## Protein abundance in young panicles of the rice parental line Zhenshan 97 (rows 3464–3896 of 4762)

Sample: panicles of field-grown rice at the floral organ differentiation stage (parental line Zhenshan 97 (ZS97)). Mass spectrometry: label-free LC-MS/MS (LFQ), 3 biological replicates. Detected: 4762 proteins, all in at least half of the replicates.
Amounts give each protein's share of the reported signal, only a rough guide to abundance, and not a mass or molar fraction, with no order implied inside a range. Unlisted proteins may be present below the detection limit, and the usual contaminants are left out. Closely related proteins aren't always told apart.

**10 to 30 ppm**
C-type lectin receptor-like tyrosine-protein kinase At1g52310 isoform X2 (OsMH_01T0003600.2); something about silencing protein 10 isoform X3 (OsMH_01T0004600.1); peroxisomal membrane protein PEX14 isoform X1 (OsMH_01T0006100.1); 60S ribosomal protein L26-1 (OsMH_01T0038000.2); short-chain dehydrogenase TIC 32, chloroplastic isoform X1 (OsMH_01T0048100.1); serine carboxypeptidase II-1 (OsMH_01T0054100.2); transcription factor TGA6 (OsMH_01T0056000.1); pyruvate decarboxylase 2 (OsMH_01T0056900.1); protein NETWORKED 4B (OsMH_01T0062300.1); protein RST1 (OsMH_01T0063900.4); protein NSP-INTERACTING KINASE 3 (OsMH_01T0065600.1); protein GIGANTEA (OsMH_01T0075800.16); probable U3 small nucleolar RNA-associated protein 7 (OsMH_01T0076300.2); ATP-dependent 6-phosphofructokinase 6 (OsMH_01T0082700.1); proline-rich receptor-like protein kinase PERK1 (OsMH_01T0115000.1); ras-related protein Rab7 (OsMH_01T0115100.1); eukaryotic translation initiation factor 3 subunit L (OsMH_01T0116900.1); receptor-like protein kinase HSL1 (OsMH_01T0127200.1); DNA replication complex GINS protein PSF2 (OsMH_01T0135600.4); receptor-like protein kinase ANXUR1 (OsMH_01T0139300.1); FAD synthase (OsMH_01T0145900.2); peroxidase 72 (OsMH_01T0150000.1); BSD domain-containing protein 1 (OsMH_01T0159800.1); somatic embryogenesis receptor kinase 2 (OsMH_01T0167100.1); transcription factor HBP-1b(c38) (OsMH_01T0167200.5); pentatricopeptide repeat-containing protein At1g80270, mitochondrial (OsMH_01T0167700.1); germin-like protein 1-1 (OsMH_01T0172000.1); protein FAM91A1 (OsMH_01T0188400.4); serine/threonine-protein phosphatase PP1 (OsMH_01T0237000.1).
probable E3 ubiquitin-protein ligase LUL2 (OsMH_01T0263600.1); ribosome production factor 2 homolog (OsMH_01T0310500.1); probable inactive leucine-rich repeat receptor-like protein kinase At1g66830 (OsMH_01T0311200.1); UDP-N-acetylglucosamine--N-acetylmuramyl-(pentapeptide) pyrophosphoryl-undecaprenol N-acetylglucosamine transferase (OsMH_01T0312700.2); condensin complex subunit 2 isoform X4 (OsMH_01T0327900.1); protein MICRORCHIDIA 6 (OsMH_01T0348200.2); chaperone protein dnaJ 49 (OsMH_01T0356400.1); casein kinase I (OsMH_01T0371200.1); serine/threonine-protein kinase AFC3 (OsMH_01T0386700.1); ubiquitin-like modifier-activating enzyme atg7 isoform X2 (OsMH_01T0411700.1); probable receptor-like protein kinase At2g42960 (OsMH_01T0427500.2); 50S ribosomal protein L31 (OsMH_01T0428600.1); putative glucose-6-phosphate 1-epimerase (OsMH_01T0450400.1); mannan endo-1,4-beta-mannosidase 1 (OsMH_01T0454000.2); ras-related protein RABA1f (OsMH_01T0458100.1); homeobox-DDT domain protein RLT2 isoform X1 (OsMH_01T0462200.1); glycosylphosphatidylinositol anchor attachment 1 protein (OsMH_01T0470400.1); peptidyl-tRNA hydrolase, mitochondrial (OsMH_01T0479300.1); AP-1 complex subunit mu-2 (OsMH_01T0486400.1); RNA polymerase II transcriptional coactivator KELP (OsMH_01T0488100.1); probable alpha,alpha-trehalose-phosphate synthase (OsMH_01T0509400.1); ubiquitin domain-containing protein 1 (OsMH_01T0510100.1); pentatricopeptide repeat-containing protein At4g32450, mitochondrial (OsMH_01T0514700.1); 60S ribosomal protein L18a (OsMH_01T0527300.1); phosphatidate cytidylyltransferase 1 (OsMH_01T0532400.4); RHOMBOID-like protein 12, mitochondrial (OsMH_01T0537600.2); protein CROWDED NUCLEI 4 (OsMH_01T0540700.1); protein PAT1 homolog 1 (OsMH_01T0541600.2); ubiquitin carboxyl-terminal hydrolase 13 (OsMH_01T0543300.3).
jacalin-related lectin 3 (OsMH_01T0546100.3); vacuolar protein sorting-associated protein 28 homolog 1 (OsMH_01T0550700.1); V-type proton ATPase subunit a1 (OsMH_01T0594900.1); leukocyte receptor cluster member 8 homolog isoform X1 (OsMH_01T0597100.2); protein GPR107 (OsMH_01T0597600.1); ATP-dependent zinc metalloprotease FTSH 3, mitochondrial (OsMH_01T0602500.1); putative ataxin-3 homolog (OsMH_01T0609000.1); protein LIKE COV 2 isoform X2 (OsMH_01T0623200.1); 3-phosphoinositide-dependent protein kinase 2 (OsMH_01T0626200.3); stearoyl-[acyl-carrier-protein] 9-desaturase 1, chloroplastic (OsMH_01T0633600.1); scarecrow-like protein 1 (OsMH_01T0634300.1); beta-glucosidase 4 isoform X2 (OsMH_01T0647800.4); PTI1-like tyrosine-protein kinase 1 (OsMH_01T0649100.5); OsMH_01T0658500.1; zinc finger CCCH domain-containing protein 12 (OsMH_01T0665000.1); probable protein S-acyltransferase 7 (OsMH_01T0671800.1); thiamine pyrophosphokinase 1 isoform X1 (OsMH_01T0676000.1); glucan endo-1,3-beta-glucosidase GV (OsMH_01T0687600.1); E3 ubiquitin-protein ligase HERC2 (OsMH_01T0704600.3); LOW QUALITY PROTEIN: uncharacter... (OsMH_01T0706600.1); protein TRIGALACTOSYLDIACYLGLYCEROL 2, chloroplastic (OsMH_01T0712000.1); ABC transporter B family member 20 (OsMH_01T0714200.1); E3 ubiquitin-protein ligase listerin (OsMH_01T0715800.2); transmembrane protein 120 homolog (OsMH_02T0006000.2); nephrocystin-3 (OsMH_02T0009100.1); AUGMIN subunit 4 (OsMH_02T0016400.1); protein Simiate (OsMH_02T0017500.1); transmembrane protein 53 (OsMH_02T0030600.1); leucine-rich repeat extensin-like protein 7 (OsMH_02T0034200.1).
molybdopterin synthase catalytic subunit (OsMH_02T0036400.1); exocyst complex component EXO70A1 (OsMH_02T0045800.1); OsMH_02T0048200.1; protein SCO1 homolog 1, mitochondrial isoform X2 (OsMH_02T0054500.2); 4-hydroxyphenylpyruvate dioxygenase (OsMH_02T0062400.1); splicing regulatory glutamine/lysine-rich protein 1 (OsMH_02T0064900.1); protein STRUBBELIG-RECEPTOR FAMILY 3 isoform X1 (OsMH_02T0071000.4); HD domain-containing protein 2 (OsMH_02T0074300.2); ubiquitin carboxyl-terminal hydrolase isozyme L5 (OsMH_02T0075700.1); LOW QUALITY PROTEIN: isoleucine--tRNA ligase, cytoplasmic (OsMH_02T0079100.6); probable glycosyltransferase At5g03795 (OsMH_02T0081900.2); protein STRUBBELIG-RECEPTOR FAMILY 8 (OsMH_02T0084400.1); 3-oxoacyl-[acyl-carrier-protein] synthase, mitochondrial (OsMH_02T0090000.3); monosaccharide-sensing protein 2 (OsMH_02T0121800.5); peroxisome biogenesis protein 7 (OsMH_02T0134900.1); probable protein phosphatase 2C 13 (OsMH_02T0143400.3); 40S ribosomal protein S15a-5 (OsMH_02T0143500.1); WD repeat-containing protein 26 (OsMH_02T0175500.2); sirohydrochlorin ferrochelatase isoform X1 (OsMH_02T0178600.1); tyrosine aminotransferase isoform X1 (OsMH_02T0186000.1); ARF guanine-nucleotide exchange factor GNOM (OsMH_02T0212400.1); phenolic glucoside malonyltransferase 1 (OsMH_02T0280700.1); 70 kDa peptidyl-prolyl isomerase (OsMH_02T0286000.1); gamma-tubulin complex component 5 isoform X1 (OsMH_02T0317900.2); abscisic stress-ripening protein 1 (OsMH_02T0334300.1); WD repeat domain-containing protein 83 (OsMH_02T0334700.1); probable nucleoside diphosphate kinase 5 (OsMH_02T0353500.2); bifunctional nitrilase/nitrile hydratase NIT4-like (OsMH_02T0416500.1); RNA polymerase II C-terminal domain phosphatase-like 1 (OsMH_02T0419600.1).
transmembrane protein 208 homolog (OsMH_02T0442000.1); probable methyltransferase PMT15 (OsMH_02T0448800.1); ABC transporter B family member 2 (OsMH_02T0465700.1); pectin acetylesterase 8 (OsMH_02T0475600.1); OsMH_02T0480000.1; eukaryotic translation initiation factor 5B isoform X2 (OsMH_02T0498700.1); basic blue protein (OsMH_02T0501400.1); nucleobase-ascorbate transporter 6 (OsMH_02T0511700.2); cullin-3A (OsMH_02T0515700.2); HVA22-like protein a (OsMH_02T0516200.1); shikimate kinase 1, chloroplastic (OsMH_02T0517400.1); outer envelope protein 64, mitochondrial (OsMH_02T0521900.1); 1-aminocyclopropane-1-carboxylate oxidase (OsMH_02T0535500.2); isoleucine--tRNA ligase, chloroplastic/mitochondrial (OsMH_02T0541600.1); DEAD-box ATP-dependent RNA helicase 1 (OsMH_02T0557900.5); probable CCR4-associated factor 1 homolog 7 (OsMH_02T0558400.1); cyclin-B1-2-like (OsMH_02T0561900.1); probable 18S rRNA (guanine-N(7))-methyltransferase (OsMH_02T0564700.1); signal peptide peptidase-like 4 (OsMH_02T0580100.3); caffeic acid 3-O-methyltransferase (OsMH_02T0580600.1); DEAD-box ATP-dependent RNA helicase 48 (OsMH_02T0582400.1); branched-chain-amino-acid aminotransferase 5, chloroplastic isoform X2 (OsMH_03T0004800.2); vacuolar protein sorting-associated protein 24 homolog 1-like (OsMH_03T0006800.1); bifunctional fucokinase/fucose pyrophosphorylase isoform X1 (OsMH_03T0012300.3); 50S ribosomal protein L5, chloroplastic (OsMH_03T0021000.1); exosome complex exonuclease RRP44 homolog A (OsMH_03T0024900.6); 4-coumarate--CoA ligase-like 4 (OsMH_03T0027400.1); probable lipoxygenase 6 (OsMH_03T0067400.1); SAP-like protein BP-73 (OsMH_03T0070100.1).
B3 domain-containing protein Os03g0184500 (OsMH_03T0071600.1); putative dihydroflavonol-4-reductase (OsMH_03T0071700.1); BTB/POZ domain-containing protein NPY2 (OsMH_03T0092900.4); casein kinase II subunit alpha (OsMH_03T0094400.1); probable leucine-rich repeat receptor-like protein kinase At1g35710 (OsMH_03T0098500.1); mitochondrial substrate carrier family protein E (OsMH_03T0100400.3); heat shock 70 kDa protein 8 (OsMH_03T0104100.2); protein VAC14 homolog isoform X2 (OsMH_03T0107900.1); alpha,alpha-trehalose-phosphate synthase (OsMH_03T0108500.5); squalene monooxygenase (OsMH_03T0114500.1); protein OPI10 homolog (OsMH_03T0120300.1); chloride conductance regulatory protein ICln (OsMH_03T0132100.1); 17.4 kDa class I heat shock protein (OsMH_03T0149800.1); glycine-rich RNA-binding protein 4, mitochondrial (OsMH_03T0162100.1); acetate/butyrate--CoA ligase AAE7, peroxisomal (OsMH_03T0182800.2); octanoyltransferase (OsMH_03T0194700.1); transmembrane protein 87B (OsMH_03T0205200.1); 3-oxoacyl-[acyl-carrier-protein] synthase II, chloroplastic-like (OsMH_03T0271800.2); OsMH_03T0284500.1; lysine-specific demethylase JMJ25 isoform X5 (OsMH_03T0298400.1); transcription initiation factor TFIID subunit 4b isoform X1 (OsMH_03T0308300.4); kinetochore protein Nuf2 (OsMH_03T0366400.1); glycerophosphodiester phosphodiesterase GDPD6 (OsMH_03T0397400.1); elongation factor Tu GTP-binding domain-containing protein 1 (OsMH_03T0442700.1); ras-related protein RABF2a (OsMH_03T0458100.1); inositol hexakisphosphate and diphosphoinositol-pentakisphosphate kinase isoform X1 (OsMH_03T0478000.1); protein yippee-like (OsMH_03T0486400.1); adenylosuccinate synthetase 2, chloroplastic (OsMH_03T0487100.1); eukaryotic peptide chain release factor subunit 1-3 (OsMH_03T0491100.4).
serine/threonine-protein kinase prp4 (OsMH_03T0496800.4); vam6/Vps39-like protein (OsMH_03T0501700.3); calcium-transporting ATPase 3, endoplasmic reticulum-type (OsMH_03T0514100.10); STS14 protein (OsMH_03T0516400.1); endoplasmic reticulum oxidoreductin-1 (OsMH_03T0516900.1); syntaxin-related protein KNOLLE-like (OsMH_03T0520600.1); cyclin-H1-1 isoform X1 (OsMH_03T0521600.3); deoxyhypusine synthase (OsMH_03T0523800.3); CWF19-like protein 2 (OsMH_03T0523900.1); solute carrier family 25 member 44 (OsMH_03T0537100.2); protein arginine N-methyltransferase 2 (OsMH_03T0541800.1); AP-1 complex subunit sigma-1 isoform X2 (OsMH_03T0559400.1); probable protein S-acyltransferase 14 (OsMH_03T0577600.1); probable cellulose synthase A catalytic subunit 2 (OsMH_03T0581000.1); dof zinc finger protein DOF2.4 isoform X2 (OsMH_03T0592000.1); zinc finger CCCH domain-containing protein 25 (OsMH_03T0596700.1); pumilio homolog 24 (OsMH_03T0599800.1); G-type lectin S-receptor-like serine/threonine-protein kinase At1g34300 (OsMH_03T0605500.3); pirin-like protein isoform X2 (OsMH_03T0611700.1); B-cell receptor-associated protein 31 (OsMH_03T0614900.2); ankyrin repeat domain-containing protein 2A (OsMH_03T0618300.1); putative NPIP-like protein (OsMH_03T0618800.2); RNA-binding protein 34 (OsMH_03T0620600.1); oligopeptide transporter 3 (OsMH_03T0628600.1); vacuolar protein sorting-associated protein 54, chloroplastic (OsMH_04T0110500.1); metal-independent phosphoserine phosphatase isoform X2 (OsMH_04T0121200.6); transketolase, chloroplastic (OsMH_04T0167700.1); flowering-promoting factor 1-like protein 4 (OsMH_04T0184600.1); LOW QUALITY PROTEIN: TBC domain-containing protein C1952.17c (OsMH_04T0279900.1).
vacuolar protein-sorting-associated protein 11 homolog (OsMH_04T0290500.1); serine/arginine repetitive matrix protein 2 (OsMH_04T0308900.1); GRIP and coiled-coil domain-containing protein 2 (OsMH_04T0338400.1); D-galacturonate reductase (OsMH_04T0340300.1); pentatricopeptide repeat-containing protein At5g09450, mitochondrial (OsMH_04T0342700.1); probable inactive receptor kinase RLK902 (OsMH_04T0353300.1); beta-glucosidase 12 isoform X1 (OsMH_04T0363100.1); probable E3 ubiquitin-protein ligase ARI8 (OsMH_04T0376700.4); DNA-directed RNA polymerase III subunit 1 (OsMH_04T0376900.1); splicing factor U2AF-associated protein 2 (OsMH_04T0381100.1); general transcription factor IIH subunit 2 (OsMH_04T0392000.2); aspartic proteinase nepenthesin-1 (OsMH_04T0413800.1); vacuolar-processing enzyme beta-isozyme 1 (OsMH_04T0417000.1); probable isoaspartyl peptidase/L-asparaginase 3 isoform X1 (OsMH_04T0426100.1); acetylglutamate kinase (OsMH_04T0427400.1); lysine-specific histone demethylase 1 homolog 3 (OsMH_04T0433600.1); expansin-A10 (OsMH_04T0458200.1); calcium-dependent protein kinase 26 (OsMH_04T0459100.2); probable protein phosphatase 2C 44 (OsMH_04T0480500.1); starch synthase 3, chloroplastic/amyloplastic (OsMH_04T0494500.1); synaptotagmin-5 (OsMH_04T0511200.1); inositol-pentakisphosphate 2-kinase IPK1 (OsMH_04T0525800.1); ubiquinone biosynthesis protein COQ4 homolog, mitochondrial (OsMH_04T0537100.1); protochlorophyllide reductase A, chloroplastic (OsMH_04T0541000.1); cationic peroxidase SPC4 (OsMH_04T0550700.1); formin-like protein 14 (OsMH_05T0003000.2); tubulin-folding cofactor E (OsMH_05T0004400.3); putative RNA polymerase II subunit B1 CTD phosphatase RPAP2 homolog (OsMH_05T0030300.4); NADH dehydrogenase [ubiquinone] 1 alpha subcomplex assembly factor 3 (OsMH_05T0031700.1).
anaphase-promoting complex subunit 7 (OsMH_05T0041900.1); translocase of chloroplast 159, chloroplastic (OsMH_05T0043900.1); E3 ubiquitin-protein ligase UPL6 isoform X1 (OsMH_05T0050100.2); Golgi apparatus membrane protein-like protein ECHIDNA isoform X2 (OsMH_05T0050200.1); adenine nucleotide transporter BT1, chloroplastic/mitochondrial (OsMH_05T0060200.2); derlin-1 (OsMH_05T0082200.1); nodulin homeobox isoform X1 (OsMH_05T0083100.3); lysine-specific demethylase JMJ703 (OsMH_05T0089300.2); 50S ribosomal protein L13 (OsMH_05T0130800.1); rhodanese-like domain-containing protein 7 (OsMH_05T0224300.2); UDP-glucuronic acid decarboxylase 2 (OsMH_05T0265300.2); protein LATERAL ROOT PRIMORDIUM 1 (OsMH_05T0290500.2); cyclin-dependent kinase C-1 (OsMH_05T0293400.1); cytochrome b-c1 complex subunit 9 (OsMH_05T0302200.1); GDSL esterase/lipase At1g54790 (OsMH_05T0302600.1); 1-deoxy-D-xylulose-5-phosphate synthase 1, chloroplastic (OsMH_05T0309900.1); isopentenyl-diphosphate Delta-isomerase I (OsMH_05T0313700.1); UPF0301 protein CT0663-like, partial (OsMH_05T0319000.1); protein S-acyltransferase 8 (OsMH_05T0333200.1); histone deacetylase 8 (OsMH_05T0336700.1); pleckstrin homology domain-containing protein 1 (OsMH_05T0341800.1); fasciclin-like arabinogalactan protein 4 (OsMH_05T0354000.1); ecotropic viral integration site 5 protein homolog (OsMH_05T0358700.4); alanine--glyoxylate aminotransferase 2 homolog 2, mitochondrial (OsMH_05T0366600.1); WEB family protein At2g38370 (OsMH_05T0367200.1); NADH--cytochrome b5 reductase 1 (OsMH_05T0377400.3); cytochrome P450 98A1 (OsMH_05T0381100.1); calreticulin-3 (OsMH_05T0393800.1); T-complex protein 1 subunit beta (OsMH_05T0435800.2).
ATP-dependent Clp protease proteolytic subunit-related protein 1, chloroplastic (OsMH_05T0467600.1); origin recognition complex subunit 4 (OsMH_05T0472400.2); AT-hook motif nuclear-localized protein 18 (OsMH_06T0030800.1); nudix hydrolase 19, chloroplastic (OsMH_06T0034300.1); DNA-repair protein XRCC1 (OsMH_06T0037000.3); cysteine synthase-like (OsMH_06T0042300.4); BTB/POZ domain-containing protein NPY1 (OsMH_06T0072900.2); mitogen-activated protein kinase kinase 5 (OsMH_06T0078400.1); 2-hydroxyisoflavanone dehydratase (OsMH_06T0099300.1); RNA-binding protein 5 (OsMH_06T0099600.2); glutathione S-transferase DHAR3, chloroplastic (OsMH_06T0115100.1); DNA polymerase beta isoform X2 (OsMH_06T0119400.4); UDP-glycosyltransferase 708A6 (OsMH_06T0171300.1); CDK5RAP3-like protein (OsMH_06T0202600.4); serine/threonine-protein kinase fray2 (OsMH_06T0228800.5); serine/arginine repetitive matrix protein 1 (OsMH_06T0276000.2); GDSL esterase/lipase At5g45910 (OsMH_06T0315600.1); acid phosphatase 1 (OsMH_06T0341500.1); SPX domain-containing protein 1 isoform X1 (OsMH_06T0381400.1); phospholipase D alpha 2-like (OsMH_06T0382000.2); 26S protease regulatory subunit S10B homolog B (OsMH_06T0384500.1); extensin (OsMH_06T0412200.1); heat shock 70 kDa protein 16 isoform X1 (OsMH_06T0448700.3); protein O-linked-mannose beta-1,4-N-acetylglucosaminyltransferase 2 (OsMH_06T0474400.1); arogenate dehydrogenase 2, chloroplastic-like (OsMH_06T0476200.1); protein FAM63A (OsMH_06T0478600.1); serine/arginine repetitive matrix protein 1 (OsMH_07T0007100.1); OsMH_07T0045700.1; neurofilament medium polypeptide (OsMH_07T0051000.1).
MMS19 nucleotide excision repair protein homolog isoform X1 (OsMH_07T0068500.4); ruvB-like protein 1 (OsMH_07T0069900.1); DNA (cytosine-5)-methyltransferase 1B (OsMH_07T0074400.5); mitochondrial import inner membrane translocase subunit TIM14-1 (OsMH_07T0084700.1); DNA-binding protein EMBP-1 (OsMH_07T0102400.1); nudix hydrolase 16, mitochondrial (OsMH_07T0105100.1); pentatricopeptide repeat-containing protein At1g80270, mitochondrial (OsMH_07T0116500.1); cytochrome b5 domain-containing protein RLF (OsMH_07T0124200.3); probable polygalacturonase isoform X1 (OsMH_07T0143000.1); zinc finger CCCH domain-containing protein 49 (OsMH_07T0187700.1); probable E3 ubiquitin-protein ligase XBOS34 (OsMH_07T0251300.1); ORM1-like protein 3 (OsMH_07T0258300.1); peptidyl-prolyl cis-trans isomerase CYP21-4 (OsMH_07T0289100.5); ATP synthase subunit gamma, chloroplastic (OsMH_07T0323000.1); G-type lectin S-receptor-like serine/threonine-protein kinase B120 (OsMH_07T0357400.1); secretory carrier-associated membrane protein 1 (OsMH_07T0368700.1); cell differentiation protein RCD1 homolog (OsMH_07T0369200.1); COMPASS-like H3K4 histone methylase component WDR5B (OsMH_07T0376500.1); chitin-inducible gibberellin-responsive protein 2 (OsMH_07T0387300.1); heterogeneous nuclear ribonucleoprotein 1 (OsMH_07T0388200.1); putative MO25-like protein At5g47540 (OsMH_07T0388700.2); protein SHORT-ROOT 1 (OsMH_07T0390300.1); arabinosyltransferase RRA2 (OsMH_07T0390600.1); WD repeat-containing protein 82-B (OsMH_07T0392500.1); probable 6-phosphogluconolactonase 2 (OsMH_07T0406000.3); copper-transporting ATPase PAA1, chloroplastic isoform X2 (OsMH_07T0423200.2); transcription elongation factor 1 homolog (OsMH_07T0429900.4); LOW QUALITY PROTEIN: BSD domain-containing protein 1 (OsMH_07T0444600.1); rhodanese-like/PpiC domain-containing protein 12, chloroplastic (OsMH_07T0474700.1).
ubiquitin-activating enzyme E1 3 isoform X1 (OsMH_07T0479100.3); importin-11 (OsMH_07T0479500.1); branchpoint-bridging protein isoform X1 (OsMH_08T0000400.2); transmembrane protein 18 (OsMH_08T0003000.2); ribosome maturation protein SBDS (OsMH_08T0006200.2); bromodomain-containing factor 2 (OsMH_08T0007800.1); putative methylesterase 14, chloroplastic (OsMH_08T0008300.1); squamous cell carcinoma antigen recognized by T-cells 3 isoform X1 (OsMH_08T0011200.1); AT-hook motif nuclear-localized protein 1 (OsMH_08T0014500.1); serine/threonine protein phosphatase 2A 57 kDa regulatory subunit B theta isoform (OsMH_08T0018700.1); vesicle-associated protein 4-1 (OsMH_08T0034200.1); putative protease Do-like 14 isoform X3 (OsMH_08T0037400.3); transmembrane protein 120 homolog isoform X1 (OsMH_08T0046600.3); disease resistance protein RPP13-like isoform X1 (OsMH_08T0067200.1); chromatin modification-related protein EAF1 B isoform X2 (OsMH_08T0067600.5); zinc finger BED domain-containing protein RICESLEEPER 2-like isoform X1 (OsMH_08T0070600.2); glucose-6-phosphate/phosphate translocator 2, chloroplastic (OsMH_08T0077300.4); 26S proteasome non-ATPase regulatory subunit 1 homolog A (OsMH_08T0122100.1); DNA-directed RNA polymerase III subunit RPC5 (OsMH_08T0155400.4); exocyst complex component SEC8 isoform X2 (OsMH_08T0211500.5); probable galacturonosyltransferase 4 (OsMH_08T0225000.2); iron-sulfur assembly protein IscA-like 2, mitochondrial (OsMH_08T0268800.1); golgin candidate 4 isoform X2 (OsMH_08T0289600.2); DNA repair protein RAD4 (OsMH_08T0328500.1); probable carboxylesterase 12 (OsMH_08T0374100.1); glucose-6-phosphate isomerase 1, chloroplastic (OsMH_08T0377400.2); glycerophosphodiester phosphodiesterase GDPDL3 isoform X2 (OsMH_08T0397600.2); DNA-damage-repair/toleration protein DRT100 (OsMH_08T0399700.1); squamosa promoter-binding-like protein 16 (OsMH_08T0423400.1).
biotin synthase (OsMH_08T0430400.1); probable UDP-N-acetylglucosamine--peptide N-acetylglucosaminyltransferase SPINDLY (OsMH_08T0447300.3); PI-PLC X domain-containing protein At5g67130 (OsMH_09T0015400.1); WD repeat and HMG-box DNA-binding protein 1 (OsMH_09T0050400.1); glucan endo-1,3-beta-glucosidase 5 (OsMH_09T0092100.4); nucleobase-ascorbate transporter 2 (OsMH_09T0165000.1); nudix hydrolase 20, chloroplastic (OsMH_09T0167300.1); bifunctional protein FolD 1, mitochondrial isoform X2 (OsMH_09T0173900.3); histidine protein methyltransferase 1 homolog (OsMH_09T0204700.2); CD2 antigen cytoplasmic tail-binding protein 2 homolog isoform X3 (OsMH_09T0215600.3); protein EDS1L (OsMH_09T0233200.1); TPR repeat-containing thioredoxin TDX (OsMH_09T0241700.5); dihydrolipoyllysine-residue acetyltransferase component 4 of pyruvate dehydrogenase complex,chloroplastic (OsMH_09T0244300.1); endoribonuclease Dicer homolog 4-like isoform X2 (OsMH_09T0251100.2); probable monogalactosyldiacylglycerol synthase 1, chloroplastic (OsMH_09T0257600.1); 1-aminocyclopropane-1-carboxylate oxidase 1 (OsMH_09T0283300.1); probable carboxylesterase 2 (OsMH_09T0292200.1); patatin-like protein 2 isoform X1 (OsMH_09T0293100.1); peroxidase 17 (OsMH_09T0301400.1); chitinase-like protein 1 (OsMH_09T0323000.2); probable sarcosine oxidase (OsMH_09T0325200.1); probable protein S-acyltransferase 7 (OsMH_09T0332000.1); PTI1-like tyrosine-protein kinase 3 isoform X2 (OsMH_09T0337100.2); glycine oxidase isoform X1 (OsMH_09T0337400.1); translation initiation factor IF-2 isoform X2 (OsMH_09T0338200.3); probable hydroxyacylglutathione hydrolase 2, chloroplastic (OsMH_09T0339000.1); glucan endo-1,3-beta-glucosidase, acidic isoform (OsMH_09T0351600.1); HMG1/2-like protein isoform X2 (OsMH_09T0369300.1); probable protein phosphatase 2C 70 isoform X2 (OsMH_09T0374500.1).
ultraviolet-B receptor UVR8 (OsMH_09T0377000.1); probable protein S-acyltransferase 19 (OsMH_09T0379000.2); OsMH_09T0381700.1; DNA (cytosine-5)-methyltransferase 1 (OsMH_10T0003600.1); alpha-L-fucosidase 2-like (OsMH_10T0174400.1); pollen-specific protein C13 (OsMH_10T0200300.1); alpha-ketoglutarate-dependent dioxygenase alkB homolog 6 (OsMH_10T0248800.1); probable NAD(P)H dehydrogenase (quinone) FQR1-like 2 (OsMH_10T0259900.4); soluble starch synthase 2-1, chloroplastic/amyloplastic (OsMH_10T0260700.5); DExH-box ATP-dependent RNA helicase DExH1 (OsMH_10T0290600.3); exportin-4 isoform X1 (OsMH_10T0294700.1); protein TIC110, chloroplastic (OsMH_10T0309200.2); tetraspanin-10 (OsMH_10T0319000.7); tubulin-folding cofactor D (OsMH_10T0322300.2); molybdate-anion transporter (OsMH_10T0330200.2); trihelix transcription factor ASIL1 (OsMH_10T0367600.1); 60S ribosomal export protein NMD3 (OsMH_10T0375900.1); glycerol-3-phosphate acyltransferase, chloroplastic (OsMH_10T0380300.1); E3 ubiquitin-protein ligase CHFR isoform X2 (OsMH_11T0062600.4); heat shock cognate 70 kDa protein (OsMH_11T0073900.1); peroxidase 43 (OsMH_11T0089800.1); mRNA-capping enzyme (OsMH_11T0097700.1); RRP15-like protein (OsMH_11T0140200.2); probable pre-mRNA-splicing factor ATP-dependent RNA helicase DEAH4 (OsMH_11T0181500.1); glutamyl-tRNA(Gln) amidotransferase subunit B, chloroplastic/mitochondrial (OsMH_11T0316700.2); growth-regulating factor 8 (OsMH_11T0324100.4); sialyltransferase-like protein 5 (OsMH_11T0335900.2); glutathione S-transferase T1 (OsMH_11T0346100.1); phosphoserine phosphatase, chloroplastic (OsMH_11T0371400.1).
probable staphylococcal-like nuclease CAN2 (OsMH_12T0007700.1); double-stranded RNA-binding protein 8 isoform X2 (OsMH_12T0008700.1); elongation factor P isoform X2 (OsMH_12T0015800.5); mitochondrial acidic protein MAM33 (OsMH_12T0031200.1); AT-hook motif nuclear-localized protein 7 (OsMH_12T0040800.1); deoxyhypusine hydroxylase-A (OsMH_12T0055500.1); serine/threonine-protein kinase STY46 isoform X1 (OsMH_12T0056100.1); probable thiamine biosynthetic bifunctional enzyme, chloroplastic (OsMH_12T0074000.1); glucuronoxylan 4-O-methyltransferase 1 (OsMH_12T0082400.1); phosphoglucan, water dikinase, chloroplastic (OsMH_12T0160500.4); transcription factor SPT20 homolog isoform X2 (OsMH_12T0234500.1); probable prefoldin subunit 2 (OsMH_12T0249100.1); translation initiation factor eIF-2B subunit alpha (OsMH_12T0257100.1); cell division topological specificity factor homolog, chloroplastic (OsMH_12T0257600.1); upstream activation factor subunit spp27 (OsMH_12T0262700.3); histone deacetylase 6 (OsMH_12T0263100.1); OBERON-like protein (OsMH_12T0267900.1); phenylalanine--tRNA ligase, chloroplastic/mitochondrial isoform X1 (OsMH_12T0279400.1); conserved oligomeric Golgi complex subunit 8 (OsMH_12T0283800.1); E3 ubiquitin-protein ligase MIEL1 (OsMH_12T0284000.1); OsMH_12T0331300.1; pyridoxal kinase isoform X2 (OsMH_12T0340800.2); formin-like protein 15 (OsMH_12T0349500.1); translation initiation factor eIF-2B subunit delta isoform X2 (OsMH_12T0354500.4); ubiquitin carboxyl-terminal hydrolase 8 (OsMH_12T0357000.2); OsMH_12T0359200.1; haloacid dehalogenase-like hydrolase domain-containing protein At3g48420 isoform X4 (OsMH_12T0364900.1).